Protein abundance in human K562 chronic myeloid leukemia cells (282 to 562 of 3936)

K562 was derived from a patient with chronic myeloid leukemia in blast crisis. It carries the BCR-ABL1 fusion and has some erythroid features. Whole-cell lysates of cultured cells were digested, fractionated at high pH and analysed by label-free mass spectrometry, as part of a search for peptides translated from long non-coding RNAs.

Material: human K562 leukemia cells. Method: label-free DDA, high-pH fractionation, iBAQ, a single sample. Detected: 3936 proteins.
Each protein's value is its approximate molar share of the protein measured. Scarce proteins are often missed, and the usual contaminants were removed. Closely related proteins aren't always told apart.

gene,protein id,protein name,abundance (%)
PARP1,P09874,Poly [ADP-ribose] polymerase 1,0.073
BLTP3A,Q6BDS2,Bridge-like lipid transfer protein family member 3A,0.073
CKB,P12277,Creatine kinase B-type,0.073
PRDX5,P30044,"Peroxiredoxin-5, mitochondrial",0.072
RAB7A,P51149,Ras-related protein Rab-7a,0.072
ETF1,P62495,Eukaryotic peptide chain release factor subunit 1,0.071
SH3BGRL,O75368,Adapter SH3BGRL,0.07
RBBP4,Q09028,Histone-binding protein RBBP4,0.07
PRMT1,Q99873,Protein arginine N-methyltransferase 1,0.069
VAPA,Q9P0L0,Vesicle-associated membrane protein-associated protein A,0.069
CACYBP,Q9HB71,Calcyclin-binding protein,0.068
RAB5C,P51148,Ras-related protein Rab-5C,0.068
SHMT2,P34897,"Serine hydroxymethyltransferase, mitochondrial",0.067
DAZAP1,Q96EP5,DAZ-associated protein 1,0.067
APEX1,P27695,DNA repair nuclease/redox regulator APEX1,0.067
SLIRP,Q9GZT3,"SRA stem-loop-interacting RNA-binding protein, mitochondrial",0.067
DDX5,P17844,Probable ATP-dependent RNA helicase DDX5,0.066
ELOC,Q15369,Elongin-C,0.066
GMFG,O60234,Glia maturation factor gamma,0.066
LSM8,O95777,U6 snRNA-associated Sm-like protein LSm8,0.065
HNRNPA0,Q13151,Heterogeneous nuclear ribonucleoprotein A0,0.065
RAB11A/RAB11B,P62491,Ras-related protein Rab-11A,0.064
ACTR3,P61158,Actin-related protein 3,0.064
OLA1,Q9NTK5,Obg-like ATPase 1,0.064
RTN4,Q9NQC3,Reticulon-4,0.064
RALY,Q9UKM9,RNA-binding protein Raly,0.063
SAR1A,Q9NR31,Small COPII coat GTPase SAR1A,0.063
COA6,Q5JTJ3,Cytochrome c oxidase assembly factor 6 homolog,0.062
RAB10,P61026,Ras-related protein Rab-10,0.062
FUBP1,Q96AE4,Far upstream element-binding protein 1,0.062
HNRNPH3,P31942,Heterogeneous nuclear ribonucleoprotein H3,0.061
ACAT1,P24752,"Acetyl-CoA acetyltransferase, mitochondrial",0.061
TPD52L2,O43399,Tumor protein D54,0.061
PABPN1,Q86U42,Polyadenylate-binding protein 2,0.061
LMNB1,P20700,Lamin-B1,0.06
DNAJA1,P31689,DnaJ homolog subfamily A member 1,0.06
TKT,P29401,Transketolase,0.059
XRCC5,P13010,X-ray repair cross-complementing protein 5,0.059
PSMD11,O00231,26S proteasome non-ATPase regulatory subunit 11,0.058
PFDN5,Q99471,Prefoldin subunit 5,0.058
PSMC1,P62191,26S proteasome regulatory subunit 4,0.058
UQCRB,P14927,Cytochrome b-c1 complex subunit 7,0.058
FH,P07954,"Fumarate hydratase, mitochondrial",0.058
ANXA2/ANXA2P2,P07355,Annexin A2,0.058
HSP90B1,P14625,Endoplasmin,0.057
SNRPA1,P09661,U2 small nuclear ribonucleoprotein A',0.057
COX5A,P20674,"Cytochrome c oxidase subunit 5A, mitochondrial",0.057
ARPC3,O15145,Actin-related protein 2/3 complex subunit 3,0.057
COX17,Q14061,Cytochrome c oxidase copper chaperone,0.057
ZNF207,O43670,BUB3-interacting and GLEBS motif-containing protein ZNF207,0.057
RBM14,Q96PK6,RNA-binding protein 14,0.057
EIF2B1,Q14232,Translation initiation factor eIF2B subunit alpha,0.056
TNPO1,Q92973,Transportin-1,0.056
NASP,P49321,Nuclear autoantigenic sperm protein,0.056
AK2,P54819,"Adenylate kinase 2, mitochondrial",0.056
SLC25A10,Q9UBX3,Mitochondrial dicarboxylate carrier,0.055
HSPH1,Q92598,Heat shock protein 105 kDa,0.055
PDIA4,P13667,Protein disulfide-isomerase A4,0.055
TSN,Q15631,Translin,0.054
PYCR2,Q96C36,Pyrroline-5-carboxylate reductase 2,0.054
RPN2,P04844,Dolichyl-diphosphooligosaccharide--protein glycosyltransferase subunit 2,0.054
GNB1,P62873,Guanine nucleotide-binding protein G(I)/G(S)/G(T) subunit beta-1,0.054
NDUFA5,Q16718,NADH dehydrogenase [ubiquinone] 1 alpha subcomplex subunit 5,0.053
MT-CO2,P00403,Cytochrome c oxidase subunit 2,0.053
OAT,P04181,"Ornithine aminotransferase, mitochondrial",0.053
PNP,P00491,Purine nucleoside phosphorylase,0.053
DEK,P35659,Protein DEK,0.053
BSG,P35613,Basigin,0.053
ADSS2,P30520,Adenylosuccinate synthetase isozyme 2,0.052
DHX15,O43143,ATP-dependent RNA helicase DHX15,0.052
PSMD7,P51665,26S proteasome non-ATPase regulatory subunit 7,0.051
MGST1,P10620,Microsomal glutathione S-transferase 1,0.051
DDX21,Q9NR30,Nucleolar RNA helicase 2,0.051
MOB1A/MOB1B,Q9H8S9,MOB kinase activator 1A,0.05
LRPPRC,P42704,"Leucine-rich PPR motif-containing protein, mitochondrial",0.05
COPZ1,P61923,Coatomer subunit zeta-1,0.05
EIF2S2,P20042,Eukaryotic translation initiation factor 2 subunit 2,0.05
ARHGDIB,P52566,Rho GDP-dissociation inhibitor 2,0.05
SNRPB/SNRPN,P14678,Small nuclear ribonucleoprotein-associated proteins B and B',0.049
TCEA1,P23193,Transcription elongation factor A protein 1,0.049
MYL4,P12829,Myosin light chain 4,0.049
GSPT1/GSPT2,P15170,Eukaryotic peptide chain release factor GTP-binding subunit ERF3A,0.049
PSMA1,P25786,Proteasome subunit alpha type-1,0.049
EIF4A3,P38919,Eukaryotic initiation factor 4A-III,0.049
EIF3I,Q13347,Eukaryotic translation initiation factor 3 subunit I,0.049
H2AZ2/H2AZ1,Q71UI9,Histone H2A.V,0.049
HMGA1,P17096,High mobility group protein HMG-I/HMG-Y,0.048
PARK7,Q99497,Parkinson disease protein 7,0.048
EIF3G,O75821,Eukaryotic translation initiation factor 3 subunit G,0.048
GART,P22102,Trifunctional purine biosynthetic protein adenosine-3,0.048
PRDX4,Q13162,Peroxiredoxin-4,0.047
FLNA,P21333,Filamin-A,0.047
TOMM22,Q9NS69,Mitochondrial import receptor subunit TOM22 homolog,0.047
HPRT1,P00492,Hypoxanthine-guanine phosphoribosyltransferase,0.047
SRSF1,Q07955,Serine/arginine-rich splicing factor 1,0.047
YARS1,P54577,"Tyrosine--tRNA ligase, cytoplasmic",0.046
RBM3,P98179,RNA-binding protein 3,0.046
GANAB,Q14697,Neutral alpha-glucosidase AB,0.046
PSMF1,Q92530,Proteasome inhibitor PI31 subunit,0.046
STOML2,Q9UJZ1,"Stomatin-like protein 2, mitochondrial",0.046
UBA1,P22314,Ubiquitin-like modifier-activating enzyme 1,0.046
GLOD4,Q9HC38,Glyoxalase domain-containing protein 4,0.046
STRAP,Q9Y3F4,Serine-threonine kinase receptor-associated protein,0.046
CHTOP,Q9Y3Y2,Chromatin target of PRMT1 protein,0.046
EFTUD2,Q15029,116 kDa U5 small nuclear ribonucleoprotein component,0.046
ILF2,Q12905,Interleukin enhancer-binding factor 2,0.046
COX6B1,P14854,Cytochrome c oxidase subunit 6B1,0.045
PSMB6,P28072,Proteasome subunit beta type-6,0.045
PUF60,E9PQ56,Poly(U)-binding-splicing factor PUF60,0.045
HAT1,O14929,Histone acetyltransferase type B catalytic subunit,0.045
LMNB2,Q03252,Lamin-B2,0.044
KHDRBS1,Q07666,"KH domain-containing, RNA-binding, signal transduction-associated protein 1",0.044
NOP58,Q9Y2X3,Nucleolar protein 58,0.044
NONO,Q15233,Non-POU domain-containing octamer-binding protein,0.044
G3BP1,Q13283,Ras GTPase-activating protein-binding protein 1,0.044
TXN,P10599,Thioredoxin,0.044
RANGAP1,P46060,Ran GTPase-activating protein 1,0.044
EIF2S3/EIF2S3B,P41091,Eukaryotic translation initiation factor 2 subunit 3,0.043
EIF3C/EIF3CL,Q99613,Eukaryotic translation initiation factor 3 subunit C,0.043
ARF4,P18085,ADP-ribosylation factor 4,0.042
MYL6,P60660,Myosin light polypeptide 6,0.042
RTN3,O95197,Reticulon-3,0.042
HSPA4,P34932,Heat shock 70 kDa protein 4,0.042
USP14,P54578,Ubiquitin carboxyl-terminal hydrolase 14,0.042
UBE2V1/UBE2V2,Q13404,Ubiquitin-conjugating enzyme E2 variant 1,0.042
C1QBP,Q07021,"Complement component 1 Q subcomponent-binding protein, mitochondrial",0.042
PTBP1,P26599,Polypyrimidine tract-binding protein 1,0.042
FARSB,Q9NSD9,Phenylalanine--tRNA ligase beta subunit,0.042
TMEM33,P57088,Transmembrane protein 33,0.042
HNRNPR,O43390,Heterogeneous nuclear ribonucleoprotein R,0.042
SERBP1,Q8NC51,SERPINE1 mRNA-binding protein 1,0.042
NDUFB10,O96000,NADH dehydrogenase [ubiquinone] 1 beta subcomplex subunit 10,0.042
RPA3,P35244,Replication protein A 14 kDa subunit,0.041
FDPS,P14324,Farnesyl pyrophosphate synthase,0.041
EIF2S1,P05198,Eukaryotic translation initiation factor 2 subunit 1,0.041
PHGDH,O43175,D-3-phosphoglycerate dehydrogenase,0.041
GSTK1,Q9Y2Q3,Glutathione S-transferase kappa 1,0.041
HDAC2,Q92769,Histone deacetylase 2,0.041
CISD2,Q8N5K1,CDGSH iron-sulfur domain-containing protein 2,0.041
SF3B3,Q15393,Splicing factor 3B subunit 3,0.04
MTHFD1,P11586,"C-1-tetrahydrofolate synthase, cytoplasmic",0.04
CAPZB,P47756,F-actin-capping protein subunit beta,0.04
TMPO,P42166,"Lamina-associated polypeptide 2, isoform alpha",0.04
TMX1,Q9H3N1,Thioredoxin-related transmembrane protein 1,0.04
DDX18,Q9NVP1,ATP-dependent RNA helicase DDX18,0.04
FERMT3,Q86UX7,Fermitin family homolog 3,0.04
CHORDC1,Q9UHD1,Cysteine and histidine-rich domain-containing protein 1,0.04
CAT,P04040,Catalase,0.04
RBM39,Q14498,RNA-binding protein 39,0.04
VARS1,P26640,Valine--tRNA ligase,0.04
VCL,P18206,Vinculin,0.039
PPP2CB/PPP2CA,P62714,Serine/threonine-protein phosphatase 2A catalytic subunit beta isoform,0.039
RNPEP,Q9H4A4,Aminopeptidase B,0.039
SSB,P05455,Lupus La protein,0.039
CLTC,Q00610,Clathrin heavy chain 1,0.039
COX7A2,P14406,"Cytochrome c oxidase subunit 7A2, mitochondrial",0.039
ANXA1,P04083,Annexin A1,0.039
DARS1,P14868,"Aspartate--tRNA ligase, cytoplasmic",0.038
AIMP1,Q12904,Aminoacyl tRNA synthase complex-interacting multifunctional protein 1,0.038
MCM4,P33991,DNA replication licensing factor MCM4,0.038
PSMB3,P49720,Proteasome subunit beta type-3,0.038
UQCRC2,P22695,"Cytochrome b-c1 complex subunit 2, mitochondrial",0.038
TMED10,P49755,Transmembrane emp24 domain-containing protein 10,0.038
LMNA,P02545,Prelamin-A/C,0.038
FAH,P16930,Fumarylacetoacetase,0.038
PGAM5,Q96HS1,"Serine/threonine-protein phosphatase PGAM5, mitochondrial",0.038
MYL12A/MYL9/MYL12B,P19105,Myosin regulatory light chain 12A,0.038
WDR12,Q9GZL7,Ribosome biogenesis protein WDR12,0.038
OTUB1,Q96FW1,Ubiquitin thioesterase OTUB1,0.038
HNRNPDL,O14979,Heterogeneous nuclear ribonucleoprotein D-like,0.038
PHB2,Q99623,Prohibitin-2,0.037
ECHS1,P30084,"Enoyl-CoA hydratase, mitochondrial",0.037
ANXA7,P20073,Annexin A7,0.037
GRB2,P62993,Growth factor receptor-bound protein 2,0.037
SERPINH1,P50454,Serpin H1,0.037
RCC2,Q9P258,Protein RCC2,0.037
RPN1,P04843,Dolichyl-diphosphooligosaccharide--protein glycosyltransferase subunit 1,0.037
PSMC6,P62333,26S proteasome regulatory subunit 10B,0.037
ASNS,P08243,Asparagine synthetase [glutamine-hydrolyzing],0.037
ATP1A1,P05023,Sodium/potassium-transporting ATPase subunit alpha-1,0.037
TARS1,P26639,"Threonine--tRNA ligase 1, cytoplasmic",0.037
XRCC6,P12956,X-ray repair cross-complementing protein 6,0.036
PSME1,Q06323,Proteasome activator complex subunit 1,0.036
TRAP1,Q12931,"Heat shock protein 75 kDa, mitochondrial",0.036
TLN1,Q9Y490,Talin-1,0.036
SUCLG1,P53597,"Succinate--CoA ligase [ADP/GDP-forming] subunit alpha, mitochondrial",0.036
MCM7,P33993,DNA replication licensing factor MCM7,0.036
ISYNA1,Q9NPH2,Inositol-3-phosphate synthase 1,0.036
LAMTOR1,Q6IAA8,Ragulator complex protein LAMTOR1,0.036
DCXR,Q7Z4W1,L-xylulose reductase,0.035
ADI1,Q9BV57,Acireductone dioxygenase,0.035
PRKCSH,P14314,Glucosidase 2 subunit beta,0.035
CISD1,Q9NZ45,CDGSH iron-sulfur domain-containing protein 1,0.035
ABCE1,P61221,ATP-binding cassette sub-family E member 1,0.035
ATP5PD,O75947,"ATP synthase peripheral stalk subunit d, mitochondrial",0.035
DYNLRB1/DYNLRB2,Q9NP97,Dynein light chain roadblock-type 1,0.034
RSL1D1,O76021,Ribosomal L1 domain-containing protein 1,0.034
CYB5R3,P00387,NADH-cytochrome b5 reductase 3,0.034
MCM5,P33992,DNA replication licensing factor MCM5,0.034
BLVRA,P53004,Biliverdin reductase A,0.034
PSMD13,Q9UNM6,26S proteasome non-ATPase regulatory subunit 13,0.034
MATR3,P43243,Matrin-3,0.034
FEN1,P39748,Flap endonuclease 1,0.033
PCMT1,P22061,Protein-L-isoaspartate(D-aspartate) O-methyltransferase,0.033
PSMB1,P20618,Proteasome subunit beta type-1,0.033
PSMD9,O00233,26S proteasome non-ATPase regulatory subunit 9,0.033
SERPINB6,P35237,Serpin B6,0.033
NPM1,P06748,Nucleophosmin,0.033
DAD1,P61803,Dolichyl-diphosphooligosaccharide--protein glycosyltransferase subunit DAD1,0.033
PRPS1/PRPS1L1,P60891,Ribose-phosphate pyrophosphokinase 1,0.033
CNPY2,Q9Y2B0,Protein canopy homolog 2,0.033
UBE2I,P63279,SUMO-conjugating enzyme UBC9,0.033
HNRNPF,P52597,Heterogeneous nuclear ribonucleoprotein F,0.033
PDCD6IP,Q8WUM4,Programmed cell death 6-interacting protein,0.033
SLC25A1,P53007,"Tricarboxylate transport protein, mitochondrial",0.032
AARS1,P49588,"Alanine--tRNA ligase, cytoplasmic",0.032
RUVBL1,Q9Y265,RuvB-like 1,0.032
BAG2,O95816,BAG family molecular chaperone regulator 2,0.032
CCDC124,Q96CT7,Coiled-coil domain-containing protein 124,0.032
P4HB,P07237,Protein disulfide-isomerase,0.032
LASP1,Q14847,LIM and SH3 domain protein 1,0.031
TMED7,Q9Y3B3,Transmembrane emp24 domain-containing protein 7,0.031
SFXN1,Q9H9B4,Sideroflexin-1,0.031
FIS1,Q9Y3D6,Mitochondrial fission 1 protein,0.031
RAB2A,P61019,Ras-related protein Rab-2A,0.031
EIF3L,Q9Y262,Eukaryotic translation initiation factor 3 subunit L,0.031
NANS,Q9NR45,N-acetylneuraminate-9-phosphate synthase,0.031
CYC1,P08574,"Cytochrome c1, heme protein, mitochondrial",0.031
APRT,P07741,Adenine phosphoribosyltransferase,0.03
RCC1,P18754,Regulator of chromosome condensation,0.03
RPS24,P62847,Small ribosomal subunit protein eS24,0.03
EIF3B,P55884,Eukaryotic translation initiation factor 3 subunit B,0.03
MYDGF,Q969H8,Myeloid-derived growth factor,0.03
TARDBP,Q13148,TAR DNA-binding protein 43,0.03
UBE2S,Q16763,Ubiquitin-conjugating enzyme E2 S,0.03
LYPLA2,O95372,Acyl-protein thioesterase 2,0.03
CMPK1,P30085,UMP-CMP kinase,0.03
PYCR1,P32322,"Pyrroline-5-carboxylate reductase 1, mitochondrial",0.03
MTA2,O94776,Metastasis-associated protein MTA2,0.03
UBQLN4,Q9NRR5,Ubiquilin-4,0.03
PSMD3,O43242,26S proteasome non-ATPase regulatory subunit 3,0.03
EIF4E,P06730,Eukaryotic translation initiation factor 4E,0.03
CPSF6,Q16630,Cleavage and polyadenylation specificity factor subunit 6,0.03
MCM2,P49736,DNA replication licensing factor MCM2,0.03
ADH5,P11766,Alcohol dehydrogenase class-3,0.03
NUP43,Q8NFH3,Nucleoporin Nup43,0.029
SSRP1,Q08945,FACT complex subunit SSRP1,0.029
PRPF38A,Q8NAV1,Pre-mRNA-splicing factor 38A,0.029
DCTPP1,Q9H773,dCTP pyrophosphatase 1,0.029
RNH1,P13489,Ribonuclease inhibitor,0.029
NARS1,O43776,"Asparagine--tRNA ligase, cytoplasmic",0.029
MRPL49,Q13405,Large ribosomal subunit protein mL49,0.029
KRAS,P01116,GTPase KRas,0.029
GTF2I,P78347,General transcription factor II-I,0.029
UBE2K,P61086,Ubiquitin-conjugating enzyme E2 K,0.029
RNF114,Q9Y508,E3 ubiquitin-protein ligase RNF114,0.029
COPS8,Q99627,COP9 signalosome complex subunit 8,0.028
EIF5,P55010,Eukaryotic translation initiation factor 5,0.028
LSM12,Q3MHD2,Protein LSM12,0.028
SND1,Q7KZF4,Staphylococcal nuclease domain-containing protein 1,0.028
OCIAD1,Q9NX40,OCIA domain-containing protein 1,0.028
KIF2C,Q99661,Kinesin-like protein KIF2C,0.028
PRPF19,Q9UMS4,Pre-mRNA-processing factor 19,0.028
FHL3,Q13643,Four and a half LIM domains protein 3,0.028
HYPK,Q9NX55,Huntingtin-interacting protein K,0.028
DNAJB1,P25685,DnaJ homolog subfamily B member 1,0.028
CSE1L,P55060,Exportin-2,0.027
WARS1,P23381,"Tryptophan--tRNA ligase, cytoplasmic",0.027
PSMB2,P49721,Proteasome subunit beta type-2,0.027
NUDCD2,Q8WVJ2,NudC domain-containing protein 2,0.027
DDX3X,O00571,ATP-dependent RNA helicase DDX3X,0.027
ATP1B3,P54709,Sodium/potassium-transporting ATPase subunit beta-3,0.027
GABARAPL2,P60520,Gamma-aminobutyric acid receptor-associated protein-like 2,0.027
PSMD4,P55036,26S proteasome non-ATPase regulatory subunit 4,0.027
PSAT1,Q9Y617,Phosphoserine aminotransferase,0.027
SLC25A6,P12236,ADP/ATP translocase 3,0.027
TMEM109,Q9BVC6,Voltage-gated monoatomic cation channel TMEM109,0.027
SF3B2,Q13435,Splicing factor 3B subunit 2,0.027
PMPCB,O75439,Mitochondrial-processing peptidase subunit beta,0.026
REXO2,Q9Y3B8,"Oligoribonuclease, mitochondrial",0.026
RAC1,P63000,Ras-related C3 botulinum toxin substrate 1,0.026